Title: ZP2 Zona pellucida sperm-binding protein 2 in Homo sapiens [Q05996]

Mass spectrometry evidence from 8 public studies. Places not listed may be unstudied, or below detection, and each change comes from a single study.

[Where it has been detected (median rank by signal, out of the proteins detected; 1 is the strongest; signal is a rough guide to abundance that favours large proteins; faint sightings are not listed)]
* germinal vesicle oocytes [rank 320 of 6000 (1 study)]
* oocytes [rank 210 of 1900 (1 study)]
* 2-cell embryo [rank 660 of 6100 (1 study)]
* cerebrospinal fluid [rank 410 of 980 (6 studies, 140 to 890)]
* blastocyst [rank 1500 of 5800 (1 study)]

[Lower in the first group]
* 2-cell embryo vs germinal vesicle oocyte [human oocytes and preimplantation embryos from clinically discarded material]: 3-fold (n=2)